Title: Arabidopsis thaliana AAF – Senescence-associated protein AAF, chloroplastic [Q9C8Y4]

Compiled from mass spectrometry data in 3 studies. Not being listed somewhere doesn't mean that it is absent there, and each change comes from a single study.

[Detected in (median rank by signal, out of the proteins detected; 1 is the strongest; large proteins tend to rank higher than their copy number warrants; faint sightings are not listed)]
• whole plant  rank 4700 of 10000 (1 study)

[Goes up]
• 24 h white light vs 0 h (etiolated) — whole seedlings of Arabidopsis thaliana Col-0 grown 3 days in the dark — 5× (n=3)
• 72 h white light vs 0 h (etiolated) — whole seedlings of Arabidopsis thaliana Col-0 grown 3 days in the dark — 4× (n=3)
• 96 h white light vs 0 h (etiolated) — whole seedlings of Arabidopsis thaliana Col-0 grown 3 days in the dark — 3× (n=3)

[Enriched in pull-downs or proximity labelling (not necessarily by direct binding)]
• AHA-labelled click enrichment vs no-AHA control — click-enriched newly synthesized proteins from Arabidopsis thaliana seedlings — quantified only in AHA unstressed (n=4)